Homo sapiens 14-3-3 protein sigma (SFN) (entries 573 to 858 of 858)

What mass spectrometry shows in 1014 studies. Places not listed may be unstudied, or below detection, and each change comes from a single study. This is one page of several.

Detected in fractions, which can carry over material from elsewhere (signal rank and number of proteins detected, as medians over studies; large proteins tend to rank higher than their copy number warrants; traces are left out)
A549 cells, early endosomes (Homo sapiens with Influenza A virus)  rank 360 of 7400 (1 study)
PANC-1 cells, culture medium  rank 200 of 2200 (2 studies, 160 to 230)
pancreatic cancer stem cells, culture medium  rank 160 of 1400 (1 study)
AsPC-1 cells, culture medium  rank 150 of 1300 (1 study)
LAPC-4 cells, extracellular vesicles  rank 320 of 5600 (1 study)
H2228 cells, culture medium  rank 160 of 1300 (1 study)
SK-OV-3 cells, extracellular vesicles  rank 150 of 1200 (1 study)
RKO cells, culture medium  rank 200 of 2200 (1 study)
MDA-MB-231 cells, nucleus  rank 300 of 4600 (1 study)
H69AR cells, membranes  rank 130 of 830 (1 study)
H1299 cells, nuclear inclusions  rank 260 of 3300 (1 study)
U2OS cells, nucleus  rank 250 of 3100 (1 study)
middle frontal gyrus, membranes  rank 180 of 1700 (1 study)
blood plasma, extracellular vesicles  rank 190 of 1700 (2 studies, 170 to 210)
BxPC-3 cells, extracellular vesicles  rank 120 of 650 (1 study)
keratinocytes, culture medium  rank 180 of 1400 (2 studies, 64 to 300)
HBEC3-KT cells, culture medium  rank 100 of 460 (1 study)
wound fluid, peptide fraction (<30 kDa filtrate)  rank 150 of 840 (1 study)
colorectal cancer cell lines, culture medium  rank 330 of 4100 (1 study)
HepG2 cells, culture medium  rank 180 of 1100 (1 study)
induced pluripotent stem cells, culture medium  rank 210 of 1600 (1 study)
16HBE14o- cells, extracellular vesicles  rank 160 of 830 (1 study)
MDA-MB-231 cells, culture medium  rank 280 of 2700 (3 studies, 180 to 450)
MDA-MB-231 cells, extracellular vesicles  rank 230 of 1800 (6 studies, 91 to 520)
CD4+ T cells, cell surface  rank 110 of 420 (1 study)
iPSC-derived astrocytes, extracellular vesicles  rank 330 of 3600 (1 study)
786-O cells, extracellular vesicles  rank 150 of 690 (1 study)
BxPC-3 cells, extracellular vesicles (Homo sapiens with Rattus norvegicus)  rank 170 of 960 (1 study)
MRC-5 cells, membranes  rank 170 of 870 (1 study)
lung cancer cell lines, culture medium  rank 380 of 4100 (1 study)
pancreatic cancer cell lines, culture medium  rank 320 of 2900 (2 studies, 260 to 380)
MEG-01 cells, secretome  rank 290 of 2300 (1 study)
MHCC97L cells, culture medium  rank 200 of 1100 (1 study)
platelets, secretome  rank 260 of 1900 (1 study)
urine, extracellular vesicles  rank 180 of 880 (6 studies, 43 to 330)
amniotic fluid, depleted of abundant proteins (Homo sapiens with Human cytomegalovirus)  rank 190 of 960 (1 study)
HCT116 cells, membranes  rank 350 of 3100 (2 studies, 300 to 390)
WI-26 fibroblasts, culture medium  rank 280 of 2000 (1 study)
MHCC97L cells, extracellular vesicles  rank 240 of 1500 (1 study)
MIA PaCa-2 cells, culture medium  rank 330 of 2600 (2 studies, 220 to 440)
bronchial epithelial cells, apical secretome  rank 140 of 500 (1 study)
iPSC-derived astrocytes, extracellular vesicles (Homo sapiens with JC polyomavirus)  rank 400 of 3600 (1 study)
induced pluripotent stem cells, mitochondria-enriched membranes  rank 380 of 3300 (1 study)
U2OS cells, mitochondria-enriched membranes  rank 420 of 3900 (1 study)
MCF7 cells, nucleus  rank 210 of 980 (1 study)
NCI-H2081 cells, culture medium  rank 260 of 1400 (1 study)
MCF7 cells, cytosol  rank 190 of 810 (1 study)
colorectal cancer organoids, culture medium  rank 410 of 3700 (1 study)
A549 cells, culture medium  rank 370 of 2900 (2 studies, 260 to 480)
plasma cells, cell surface  rank 420 of 3500 (1 study)
MCF-7 cells, extracellular vesicles  rank 330 of 2100 (3 studies, 150 to 420)
NCI-H358 cells in decellularized lung scaffold, extracellular matrix extract (Homo sapiens with Rattus norvegicus)  rank 410 of 3000 (1 study)
brain microvascular endothelial cells, extracellular vesicles  rank 300 of 1500 (1 study)
U2OS cells, microtubule-enriched residue  rank 400 of 2800 (1 study)
MDA-MB-231 cells, sheddome supernatant  rank 360 of 2100 (1 study)
amniotic fluid, extracellular vesicles  rank 460 of 3400 (3 studies, 210 to 860)
HEK293T cells, microsomes  rank 640 of 6400 (1 study)
bronchoalveolar lavage fluid, depleted of abundant proteins  rank 220 of 730 (1 study)
foreskin fibroblasts, nucleus  rank 550 of 4500 (1 study)
HEK293T cells, REEP5-positive ER membrane vesicles  rank 500 of 3700 (1 study)
liver, RIPA-soluble fraction  rank 400 of 2200 (1 study)
T128 cells, cell surface  rank 450 of 2800 (1 study)
HaCaT cells, cell surface  rank 290 of 1100 (1 study)
SW1573 cells, culture medium  rank 280 of 970 (1 study)
brain microvascular endothelial cells, extracellular vesicles (Homo sapiens with Escherichia coli)  rank 320 of 1200 (1 study)
Caco-2 cells, culture medium  rank 420 of 2100 (2 studies, 320 to 520)
blood plasma, depleted of abundant proteins  rank 370 of 1600 (3 studies, 330 to 390)
THP-1 macrophages, lipid droplets  rank 380 of 1600 (1 study)
SUIT-2 cells, culture medium  rank 410 of 1900 (1 study)
cancer-associated fibroblasts, culture medium  rank 620 of 4100 (1 study)
BEAS-2B cells, nucleus  rank 590 of 3600 (1 study)
HEK293 cells, Sarkosyl-soluble fraction  rank 570 of 3300 (1 study)
MCF7 cells, membrane and organelle fraction  rank 420 of 1800 (1 study)
AMO-1 cells, cell surface  rank 510 of 2400 (2 studies, 510 to 520)
MIA PaCa-2 cells, soluble fraction  rank 470 of 2000 (1 study)
aorta, anion exchange late peak  rank 430 of 1700 (1 study)
lung, extracellular vesicles  rank 480 of 1800 (1 study)
COLO 205 cells, extracellular vesicles  rank 530 of 2100 (1 study)
HIPEC cells, extracellular vesicles (Homo sapiens with Human betaherpesvirus 5)  rank 600 of 2300 (1 study)
KG-1a cells, SMA-resistant membranes  rank 670 of 2700 (1 study)
spinal cord, synaptoneurosomes  rank 1000 of 5500 (1 study)
K562 cells, lysosomes  rank 840 of 3700 (1 study)
HEK293F cells, cytoplasm  rank 1100 of 5700 (1 study)
NCI-H358 tumoroids, extracellular matrix extract  rank 730 of 2500 (1 study)
pancreatic cancer cell lines, nucleus  rank 810 of 2800 (1 study)
naive pluripotent stem cells, chromatin  rank 1200 of 5600 (1 study)
pancreatic cancer cell lines, cell surface  rank 940 of 3600 (1 study)

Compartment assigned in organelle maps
cytoplasm  MRC-5 cells, fibroblasts, HCT116 cells
cytosol  U2OS cells, HFFF2 cells, HaCaT cells, CFBE41o- cells, A549 cells

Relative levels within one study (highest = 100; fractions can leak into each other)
upper aerodigestive tract cancer cell lines 100, esophagus cancer cell lines 82, large intestine cancer cell lines 62, pancreas cancer cell lines 56, down to central nervous system cancer cell lines 18
HCC70 cells 100, HCC1954 cells 82, HCC1937 cells 82, MCF7 cells 42, down to BT-549 cells 24
HCC1143 cells 100, SUM149PT cells 74, BT-20 cells 71, HCC38 cells 46, down to MDA-MB-157 cells 20
HCC1937 cells 100, MDA-MB-468 cells 57, HCC1599 cells 51, MDA-MB-453 cells 43, down to BT-549 cells 22
cortical neurons 100, induced pluripotent stem cells 46, neural progenitor cells 34
induced pluripotent stem cells 100, embryoid bodies 77, foreskin fibroblasts 55
HT-29 cells 100, RKO cells 71, induced pluripotent stem cells 13
Caki-2 cells 100, A-498 cells 32, Caki-1 cells 5, ACHN cells 1
TOM-1 cells cell surface 100, SEM cells cell surface 94, RS4;11 cells cell surface 85, REH cells cell surface 59
epidermis 100, stratum corneum 78, dermis 26, subcutis 9
KYSE-270 cells 100, TT cells 52, COR-L24 cells 45, SU.86.86 cells 31
AsPC-1 cells 100, Hs 766T cells 54, PL45 cells 35, MIA PaCa-2 cells 3
cerebellar cortex 100, subplate 91, cerebellar white matter 80
NUGC cells 100, MKN cells 89, HFE cells 18
CAL-33 cells 100, HEK293T cells 2, Jurkat cells 2, SK-N-AS cells 1
U2OS cells 100, HCT116 cells 61, RPE1 cells 5, HEK293T cells 4
SNU-387 cells 100, HuH-1 cells 85, HuH-6 cells 36, PLC/PRF/5 cells 21, down to HLE cells 1
A431 cells 100, NCI-H2030 cells 45, MCF7 cells 32, NCI-H1975 cells 29, down to K562 cells 1
SW1990 cells 100, Panc 10.05 cells 96, HPAC cells 92, AsPC-1 cells 89, down to MIA PaCa-2 cells 14
SNU-387 cells 100, HuH-1 cells 87, Huh-6 cells 36, PH5CH-LTm cells 22, down to HLE cells 1
NCI-H1975 cells culture medium 100, NCI-H23 cells culture medium 34, NCI-H1437 cells culture medium 33
JHOC-5 cells 100, CaOV3 cells 71, IGROV1 cells 46, SK-OV-3 cells 37, down to OVSAHO cells 1
MCF10A cells 100, MDA-MB-231 cells 16, BT-549 cells 1
fractions of HEK293T cells: whole 100, microsomes 99, SEC61b-positive ER membrane vesicles 40
fractions of MDA-MB-231 cells: large extracellular vesicles 100, motile vesicles 64, blebbisomes 55, small extracellular vesicles 31

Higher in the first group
human 22Rv1 prostate cancer cells | PeS-9 (4 µM, 48 h) vs DMSO vehicle | 2.1× (n=3)
human A375 melanoma cells | gemcitabine (20 nM, 24 h) vs untreated | 3.4× (n=3)
human A375 melanoma cells | riboflavin-deficient vs 1 µM riboflavin medium, 96 h | 1.8× (n=5)
human A549 lung adenocarcinoma cells | cisplatin-resistant vs control | 2.1× (n=3)
human A549 lung adenocarcinoma cells | bleomycin (60 ug/mL, 72 h) vs DMSO control | 1.6× (n=5)
human A549 lung carcinoma cells | cisplatin vs dimethylformamide vehicle | 1.9× (n=5)
human A549-ACE2 cells | SARS-CoV-2 infection (24 h) vs mock | 2× (n=4)
albumin-depleted amniotic fluid from pregnant women | about 31-33 weeks vs about 20 weeks of gestation | 1.4× (n=7)
high-abundance-protein-depleted serum from adult humans | COVID-19 patients vs healthy controls | 1.4× (n=7)
human Calu-3 cells | SARS-CoV-2 infection (24 h) vs mock | 2.9× (n=3)
differentiated epithelial cells of human colon organoids grown in vitro vs stem cells of human colon organoids grown in vitro | differentiated cells vs stem cells | 1.7× (n=3)
cortical neurons differentiated from human induced pluripotent stem cells vs neural progenitor cells differentiated from human induced pluripotent stem cells | neurons vs neural progenitor cells | 2.8× (n=6)
human CRL-1620 brain cancer cells | Plasmax vs DMEM culture medium | 2× (n=3)
cultured human cells | covalent PIN1 inhibitor CL41 vs DMSO | 2× (n=2)
cultured human cells | covalent PIN1 inhibitor CL71 vs DMSO | 1.9× (n=2)
cultured human cells | covalent PIN1 inhibitor CL74 vs DMSO | 1.5× (n=2)
conditioned medium of human H1299 leader subpopulation cells vs conditioned medium of human H1299 follower subpopulation cells | leader vs follower subpopulation | 2.1× (n=4)
embryoid bodies differentiated from human HS980 embryonic stem cells vs human HS980 embryonic stem cells | embryoid body differentiation vs undifferentiated stem cells | 1.3× (n=3)
microdissected parenchymal regions of pancreas from pancreatic ductal adenocarcinoma patients | neoplastic parenchyma vs histologically healthy acinar parenchyma | 8.9× (n=9)
human HaCaT keratinocyte cell line | conditioned medium from UVA-irradiated NHEK vs from non-irradiated NHEK | 1.5× (n=7)
human HaCaT keratinocyte cell pellets | IL-1β vs vehicle control | 1.9× (n=5)
human HCT116 colorectal carcinoma cells | auranofin vs untreated control | 1.7× (n=3)
human HCT116 colorectal cancer cells | CSC-enriched spheroids in serum-free 3D culture vs adherent parental cells in serum-containing medium | 2× (n=3)
human HEK293 Flp-In T-REx cells with tetracycline-induced KRAS-APEX2 fusion | KRAS G12D vs wild-type KRAS expression | 2.2× (n=3)
human HEK293 Flp-In T-REx cells with tetracycline-induced KRAS-APEX2 fusion | KRAS G13D vs wild-type KRAS expression | 2.5× (n=3)
human HEK293 cells | COX6B1 knockout vs wild type | 3.2× (n=3)
human HEK293 cells | ATP5F1B knockout vs wild type | 3.4× (n=3)
human HEK293 wild-type cells | hypoxia (1% O2, 1 week) vs normoxia (21% O2) | 1.6× (n=3)
immature hepatocytes (day 16 of differentiation) derived from human embryonic stem cells | HNF4A DNA-binding domain deletion vs wild type, at day 16 | quantified only in Day 16 DBD mutant (n=4)
3D spheroids of primary human hepatocytes | serum-free substitute vs fetal bovine serum at seeding, 1 week culture | 2.1× (n=4)
3D spheroids of primary human hepatocytes | serum-free substitute vs fetal bovine serum at seeding, 2 weeks culture | 2.2× (n=4)
human HL-60 clone 15 cells | sodium butyrate (0.5 mM, 5 days) vs undifferentiated | 2.4× (n=4)
human HMC3 microglia cells | PLD3 knockout vs wild type | 1.6× (n=3)
secreted proteins in serum-free conditioned medium of human HS-5 bone marrow stromal cells | LYN knockout vs wild type | quantified only in LYN KO (n=3)
human HT-1080 fibrosarcoma cells | elesclomol with CuCl2 vs vehicle (DMSO) | 1.9× (n=3)
human HT29 colorectal cancer cells | PHD2 and GSTP1 double knockout vs control | 2.7× (n=3)
induced hepatocytes differentiated from human iPSCs in culture vs human induced pluripotent stem cells | induced hepatocytes vs iPSCs, both control | 2.4× (n=5)
human ChiPS4 induced pluripotent stem cells | ML792 (400 nM, 48 h) vs DMSO vehicle | 2.1× (n=4)
human induced pluripotent stem cells differentiated into keratinocytes in culture | day 17 of differentiation vs day 0 | 130× (n=5)
human KOLF2.1J iPSCs differentiated into neurons in culture | day 7 of neuronal differentiation vs undifferentiated iPSCs | 1.6× (n=5)
human NGN3-inducible iPSC-derived neurons (NGN3m line) differentiated in culture | day 3 vs day 0 of doxycycline-induced NGN3 differentiation | 3.9× (n=3)
human NGN3-inducible iPSC-derived neurons (NGN3m line) differentiated in culture | day 5 vs day 0 of doxycycline-induced NGN3 differentiation | 1.7× (n=3)
human Ff-I01 iPSCs differentiated into hepatocyte-like cells in 2D culture | day 4 of differentiation vs day 0 iPSCs | 1.7× (n=2)
lysosomes isolated by Lyso-IP from human K562 CRISPRi cells (total lysosomal extract) | MYLIP knockdown vs non-targeting control | 1.4× (n=3)
human K562 chronic myeloid leukemia cells and their imatinib-resistant derivative ImR | imatinib-resistant ImR vs parental K562, both drug-free | 1.6× (n=4)
left ventricular myocardial tissue of human adults | aortic valve stenosis vs mitral valve regurgitation | 2.7× (n=17)
formalin-fixed paraffin-embedded liver tissue from patients with hepatocellular carcinoma | lymphocyte-rich hepatocellular carcinoma vs adjacent normal tissue | 3.7× (n=13)
RIPA-soluble protein fraction of human liver tissue | severe alcohol-related hepatitis vs healthy liver | 1.6× (n=11)
surgically resected lung tissue from lung adenocarcinoma patients | lung adenocarcinoma vs matched adjacent normal lung | 1.9× (n=22)
early-stage non-small cell lung cancer tumours | squamous cell carcinoma vs adenocarcinoma | 1.8× (n=32)
human MCF-7 breast cancer cells | FGF2 (24 h) vs control | 1.8× (n=3)
human MCF-7 breast cancer cells | FGF4 (24 h) vs control | 1.5× (n=3)
human MCF7 breast cancer cells | long-term estrogen-deprived (LTED) vs parental, both serum-starved and unstimulated | 1.8× (n=3)
human MCF7 breast cancer cells | long-term estrogen-deprived (LTED) cells in their own estrogen-free medium vs parental cells in normal medium | 1.8× (n=3)
human OCI-Ly8 diffuse large B cell lymphoma cells | EZH2 inhibitor vs DMSO | 1.9× (n=4)
human pancreatic ductal adenocarcinoma cells | sotorasib (3 days) vs DMSO | 1.8× (n=3)
human pancreatic ductal adenocarcinoma cells | JWJ-01-306 (3 days) vs DMSO | 2.3× (n=3)
human pancreatic ductal adenocarcinoma cells | sotorasib plus JWJ-01-306 vs sotorasib alone (3 days) | 3× (n=3)
human pancreatic ductal adenocarcinoma cells | JWJ-01-306 (5 days) vs DMSO | 2.1× (n=3)
human pancreatic ductal adenocarcinoma cells | sotorasib plus JWJ-01-306 vs sotorasib alone (5 days) | 5.1× (n=3)
pancreatic cells differentiated in vitro from human embryonic stem cell line HUES8 | day 59 duct-like organoids vs day 13 pancreatic progenitors | 3.9× (n=3)
human induced pluripotent stem cell-derived retinal pigment epithelium monolayers | 12 h after enzymatic dissociation vs undissociated monolayer | 2.4× (n=3)
human induced pluripotent stem cell-derived retinal pigment epithelium monolayers | 48 h after enzymatic dissociation vs undissociated monolayer | 2.2× (n=3)
saliva of adults with stage III grade C periodontitis | 1 month after non-surgical periodontal treatment vs before treatment | 1.7× (n=10)
saliva of adults with stage III grade C periodontitis | 6 months after non-surgical periodontal treatment vs before treatment | 1.7× (n=10)
human SKBR3 cells | 10-fold excess cysteine vs complete medium (24 h) | 2× (n=3)
human SNU475 hepatocarcinoma cells | PRDX6 knockout vs wild type | quantified only in PRDX6 knockout (n=4)
human SW1222 colorectal cancer cells | hypoxia vs normoxia, both at pH 6.4 | 1.7× (n=3)
human SW1222 colorectal cancer cells | acidic pH 6.4 vs pH 7.4, both in hypoxia | 2× (n=3)
tumour interstitial fluid from human skin tumour biopsies | squamous cell carcinoma vs basal cell carcinoma | 5.2× (n=7)
human U251 glioblastoma cells under continuous temozolomide treatment | temozolomide for 3 days vs untreated | 3× (n=5)
human U251 glioblastoma cells under continuous temozolomide treatment | temozolomide for 6 days vs untreated | 3.4× (n=5)
human U251 glioblastoma cells under continuous temozolomide treatment | temozolomide for 10 days vs untreated | 2.9× (n=5)
human U251 glioblastoma cells under continuous temozolomide treatment | temozolomide for 13 days vs untreated | 2.1× (n=5)
human U251 glioblastoma cells under continuous temozolomide treatment | temozolomide for 21 days vs untreated | 1.9× (n=5)
human U2OS osteosarcoma cells | Nutlin-3a (24 h) vs DMSO, in RFX7 knock-out cells | 1.6× (n=10)
chromatin fraction of human U2OS cells | H2O2 (5 min) vs untreated | 1.7× (n=4)
chromatin fraction of human U2OS cells | H2O2 (20 min) vs untreated | 2.2× (n=4)
chromatin fraction of human U2OS cells | H2O2 (60 min) vs untreated | 2.2× (n=4)
urine of adult people | CKD stage 5 vs CKD stage 1 | 3.6× (n=9)

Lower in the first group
human 22Rv1 prostate cancer cells vs human RWPE-1 benign prostate epithelial cells | 22Rv1 prostate cancer cells vs benign RWPE-1 cells, both in MEM | 9.8× (n=3)
human A375 melanoma cells | gemcitabine plus JNK-IN-8 vs gemcitabine alone | 1.8× (n=3)
human A375 melanoma cells | CR-1-31-B (10 nM, 36 h) vs DMSO | 1.8× (n=4)
BRAF-inhibitor-resistant human A375R melanoma cells selected with PLX4032 | CR-1-31-B (10 nM, 36 h) vs DMSO | 2.7× (n=4)
human BT-549 breast cancer cells vs human MCF-10A breast epithelial cells | BT-549 triple-negative breast cancer cells vs non-tumorigenic MCF-10A cells | 590× (n=9)
cerebral organoids (35-40 days in vitro) differentiated from human induced pluripotent stem cells | schizophrenia patient-derived vs healthy control-derived | 1.3× (n=8)
colon mucosa from surgical resections of humans | inflamed Crohn's disease vs non-IBD control | 2.2× (n=8)
10-week cortical organoids differentiated from human induced pluripotent stem cells vs human induced pluripotent stem cells (UCLiOO017-A-1 line) | cortical organoids (IDMA medium) vs undifferentiated iPSCs | quantified only in iPSC (n=3)
embryoid bodies differentiated from human hi12 iPSCs vs human hi12 induced pluripotent stem cells | embryoid bodies vs iPSCs | 1.3× (n=3)
primary normal human epidermal keratinocytes (NHEK) expanded in culture | UVA irradiation (7 days) vs unirradiated | 1.6× (n=3)
esophageal biopsies from humans | Barrett's esophagus vs normal esophagus | 17× (n=5)
human HCC827 lung adenocarcinoma cells | gefitinib-resistant HCC827/GR vs parental HCC827 | 5.8× (n=3)
human Hep3B hepatoma cells with endogenous PNPLA3 (HiBiT-tagged) | PNPLA3-I148M vs wild-type PNPLA3 | 1.6× (n=8)
human Hep3B hepatoma cells with endogenous PNPLA3 (HiBiT-tagged) | PNPLA3-I148M vs wild-type PNPLA3, both treated with oleic acid for 16 h | 1.3× (n=8)
3D spheroids of primary human hepatocytes | serum-free substitute vs fetal bovine serum at seeding, 3 weeks culture | 1.5× (n=4)
human Huh7 hepatoma cells | MERS-CoV infection (24 h) vs mock | 1.4× (n=3)
human iPSC-derived cells carrying doxycycline-inducible NGN2, cultured feeder-free | day 7 of neuronal induction vs undifferentiated iPSCs | 4.7× (n=3)
human iPSC-derived cells carrying doxycycline-inducible NGN2, cultured feeder-free | day 14 of neuronal induction vs undifferentiated iPSCs | quantified only in iPSC (n=3)
human iPSC-derived cardiomyocytes | day 60 vs day 5 of maturation, wild type | quantified only in WT day 5 (n=3)
human NGN3-inducible iPSC-derived neurons (NGN3m line) differentiated in culture | day 5 vs day 3 of doxycycline-induced NGN3 differentiation | 2.3× (n=3)
human Ff-I01 iPSCs differentiated into hepatocyte-like cells in 2D culture | day 17 of differentiation vs day 0 iPSCs | 1.5× (n=2)
human KM-12 colorectal cancer cells | 100 nM CG-428 (2 h) vs DMSO | 1.6× (n=3)
human LNCaP prostate cancer cells vs human RWPE-1 benign prostate epithelial cells | LNCaP prostate cancer cells vs benign RWPE-1 cells, both in MEM | 690× (n=3)
early-stage non-small cell lung cancer tumours | large cell neuroendocrine carcinoma vs adenocarcinoma | 1.4× (n=10)
formalin-fixed paraffin-embedded non-small cell lung cancer tissue | lung adenocarcinoma vs squamous cell carcinoma | 2.5× (n=14)
single human MDA cells | fixed for 24 h (1) vs fresh | 1.7× (n=19)
human MDA-MB-231 breast cancer cells vs human MCF-10A breast epithelial cells | MDA-MB-231 triple-negative breast cancer cells vs non-tumorigenic MCF-10A cells | 6.1× (n=9)
human PaTu-8902 pancreatic cancer cells | 500 nM brequinar (7 days) vs DMSO | 1.7× (n=3)
human PaTu-8902 pancreatic cancer cells | 5 uM brequinar (7 days) vs DMSO | 1.6× (n=3)
human PC3 prostate cancer cells vs human RWPE-1 benign prostate epithelial cells | PC3 prostate cancer cells vs benign RWPE-1 cells, both in MEM | 5.5× (n=3)
stimulated whole saliva pooled from healthy adult volunteers | pasteurization (65 C, 30 min) vs non-processed | 2.5× (n=3)
human SH-SY5Y neuroblastoma cells infected with Trypanosoma cruzi | ST8Sia2 siRNA silencing vs transfection reagent alone, both infected with T. cruzi | 2× (n=3)
full-thickness skin biopsies from leg wounds of healthy older adults | 2 days after wounding vs 1 day after wounding | 1.5× (n=14)
human SW620 colorectal adenocarcinoma cells vs human SW480 colorectal adenocarcinoma cells | SW620 vs SW480 cells | 1.7× (n=3)
in vitro stimulated primary human T cells | chronic vs acute stimulation at day 8 | 2.6× (n=3)
human wild-type THP-1 cells | PMA (24 h) vs untreated | 1.6× (n=4)
human WaGa Merkel cell carcinoma cells | TA shRNA knockdown vs no knockdown, both with doxycycline for 9 days | 2.9× (n=3)
human WaGa Merkel cell carcinoma cells | TA shRNA knockdown vs wild type (10 days) | 3.1× (n=3)

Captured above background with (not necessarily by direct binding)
anti-His pull-downs from human A549 lung carcinoma cells transfected with GFP-His-tagged constructs | NCAP-GFP-His pull-down vs GFP-His alone, both after 100 µM arsenite for 1 h | 2.9× (n=3)
anti-V5 pull-downs from human A549 cells expressing doxycycline-induced V5-tagged proteins | V5-ATXN1 pull-down vs V5-EGFP pull-down, both after IFNα | quantified only in ATXN1 IFN (n=2)
streptavidin pull-downs of biotinylated proteins from CD9-knockout human A549 lung epithelial cells | CD9-TurboID vs cytosolic TurboID, 30 min biotin | 2.4× (n=3)
human cerebrospinal fluid peptides in the flow-through of mixed-mode anion exchange glycopeptide enrichment | nanoparticle set B enrichment vs no nanoparticles | quantified only in Nanoparticle B (n=2)
RNA pull-downs from nuclear extract of human cultured cells | AMANZI G RNA pull-down vs sense control RNA pull-down | quantified only in AMANZI G (n=3)
anti-FLAG pull-downs from human HCT116 colon cancer cells | FLAG-BAD pull-down vs empty vector pull-down | 7.5× (n=6)
streptavidin pull-downs of biotinylated nuclear proteins from human HCT116 cells | RBM42-APEX2 pull-down vs parental control without APEX2, untreated | quantified only in RBM42-APEX2 untreated (n=3)
streptavidin pull-downs of biotinylated nuclear proteins from human HCT116 cells | RBM42-APEX2 pull-down vs parental control without APEX2, both etoposide-treated | 3.1× (n=3)
immunoprecipitates from human HCT116 cells with the wild-type HUWE1 cysteine re-introduced at the endogenous locus | HUWE1 pull-down vs IgG control, HUWE1-WT cells | 2.8× (n=3)
streptavidin pull-downs from human HCT116 cells | RPN11-tag pull-down vs untagged wild-type control, both crosslinked | 3.1× (n=2)
streptavidin pull-downs from human Hep3B hepatocellular carcinoma cells expressing doxycycline-induced BirA-tagged proteins | BirA-alpha-catenin pull-down vs BirA empty vector | quantified only in BirA-CTNNA1 (n=4)
anti-FLAG pull-downs from human HKE3 colon cancer cells | FLAG-BAD pull-down vs empty vector pull-down | 13× (n=6)
anti-HA pull-downs from human MCF-10A cells | HA-PEAK3 pull-down vs empty vector pull-down, no EGF | 16× (n=3)
anti-HA pull-downs from human MCF-10A cells | HA-PEAK3 pull-down vs empty vector pull-down, both with EGF for 5 min | 28× (n=3)
anti-FLAG pull-downs from human RCC4 cells | Flag-VHL pull-down vs control pull-down | quantified only in Flag-VHL (n=3)
anti-GFP pull-downs from human U2OS cells | GFP-VPS4a pull-down vs GFP control pull-down | 15× (n=3)

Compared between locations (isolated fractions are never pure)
Homo sapiens A549 cells | late vs early endosomes, infected without amphotericin B | 1.6× higher (n=3)
Homo sapiens culture medium | amniotic mesenchymal stem cell medium vs amniotic epithelial cell medium | 5× lower (n=3)
Homo sapiens culture medium | CAF secretome vs colorectal cancer cell secretome | 1.7× lower (n=9)
Homo sapiens | cancer-associated fibroblasts vs cancer cell lines | 23× lower (n=3)
Homo sapiens CD4+ T cells | nucleus vs cytosol, resting cells | 2.6× lower (n=3)
Homo sapiens CD4+ T cells | membrane/organelle fraction vs cytosol, resting cells | 2.4× lower (n=3)
Homo sapiens | cultured fibroblasts vs cultured keratinocytes | 15× lower (n=5)
Homo sapiens | dermal interstitial fluid vs blood plasma | 25× higher (n=5)
conditioned medium of human DiFi colorectal cancer cells | supermeres vs extracellular vesicle pellet, 2D culture | 2.6× higher (n=3)
conditioned medium of human DiFi colorectal cancer cells grown in a 3D hollow-fiber bioreactor | heavy EVs vs small EVs | 15× lower (n=4)
conditioned medium of human DiFi colorectal cancer cells grown in a 3D hollow-fiber bioreactor | non-vesicular fraction vs small EVs | quantified only in Small EVs (n=4)
laser-capture microdissected formalin-fixed lung tissue from humans | epithelium overlying fibroblastic foci vs IPF alveoli | 2.7× higher (n=11)
laser-capture microdissected formalin-fixed lung tissue from humans | fibroblastic foci vs IPF alveoli | 3.6× lower (n=12)
Homo sapiens | fibroblasts vs iPSCs | 1.8× lower (n=3)
Homo sapiens | foreskin fibroblasts vs H9 embryonic stem cells | 1.6× lower (n=3)
Homo sapiens foreskin fibroblasts | nuclear vs cytoplasmic fraction, mock-infected | 4.8× lower (n=3)
human HEK293T cells expressing cleavable epitope-tagged REEP5 | microsomes vs cell lysate | 1.5× lower (n=3)
Homo sapiens | HepG2 cells vs PH5CH hepatocytes | 3.9× lower (n=3)
Homo sapiens | HLE cells vs PH5CH hepatocytes | 27× lower (n=3)
Homo sapiens | HT-29 cells vs iPSCs | 7.3× higher (n=3)
Homo sapiens | Huh-7 Lunet hepatoma cells vs HEK293 cells | quantified only in Huh-7 Lunet (n=4)
Homo sapiens | KURAMOCHI vs CAOV3 cells | 40× lower (n=6)
Homo sapiens | liver sinusoidal endothelial cells vs hepatocytes | 1.9× higher (n=3)
Homo sapiens | MCF-7 vs HEK293 cells | 14× higher (n=3)
extracellular vesicles from human MDA-MB-231 breast cancer cells | MoVes vs small EVs | 2.2× higher (n=3)
Homo sapiens | stroma vs tumor epithelium | 5.3× lower (n=15)
Homo sapiens | PC3 vs 22RV1 cells, both vehicle controls in full medium | 3.7× lower (n=2)
Homo sapiens | red blood cells vs dermal interstitial fluid | 5.9× lower (n=5)
Homo sapiens | RKO cells vs iPSCs | 5.2× higher (n=3)
Homo sapiens | SCC-25 cells vs HSC-6 cells | 2.9× higher (n=3)
human SW480 colorectal cancer cells | small extracellular vesicles vs cell lysate | 4× higher (n=3)
human SW480 colorectal cancer cells | large extracellular vesicles vs cell lysate | 4.2× higher (n=3)
human SW480 colorectal cancer cells | small membrane-bound remnants vs cell lysate | 2.1× higher (n=3)
human SW620 colorectal cancer cells | small extracellular vesicles vs cell lysate | 3× higher (n=3)
human SW620 colorectal cancer cells | large extracellular vesicles vs cell lysate | 2.7× higher (n=3)
human SW620 colorectal cancer cells | small membrane-bound remnants vs cell lysate | 1.6× higher (n=3)
Homo sapiens | fibroblast-like synoviocytes vs mesenchymal stromal cells | 2.4× lower (n=5)

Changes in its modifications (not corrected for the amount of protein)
S74 phosphorylation (P31947): human PANC-1 pancreatic carcinoma cells | vvDD-IL2 vaccinia virus infection vs mock | 5.1× higher (n=4)